CBM20 domain-containing protein (CHLRE_17g719900v5), Chlamydomonas reinhardtii

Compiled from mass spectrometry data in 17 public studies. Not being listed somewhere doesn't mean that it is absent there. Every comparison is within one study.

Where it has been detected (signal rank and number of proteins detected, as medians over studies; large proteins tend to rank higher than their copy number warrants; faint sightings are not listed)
cultured cells: rank 680 of 2400 (14 studies, middle half 580 to 880)

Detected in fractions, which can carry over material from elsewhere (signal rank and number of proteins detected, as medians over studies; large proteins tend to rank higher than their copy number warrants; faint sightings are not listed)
cultured cells, thylakoids: rank 480 of 2200 (1 study)
cultured cells, membranes: rank 450 of 1800 (1 study)

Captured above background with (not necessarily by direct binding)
anti-HA pull-downs of plastid ribosomes (uL5c-HA) from Chlamydomonas reinhardtii CC-1690 cells vs anti-HA pull-downs from Chlamydomonas reinhardtii CC-1690 cells without HA-tagged protein; uL5c-HA pull-down vs untagged control, both at 25 °C: 52-fold (n=3)
anti-HA pull-downs of plastid ribosomes (uL5c-HA) from Chlamydomonas reinhardtii CC-1690 cells vs anti-HA pull-downs from Chlamydomonas reinhardtii CC-1690 cells without HA-tagged protein; uL5c-HA pull-down vs untagged control, both after 15 min at 40 °C: 38-fold (n=3)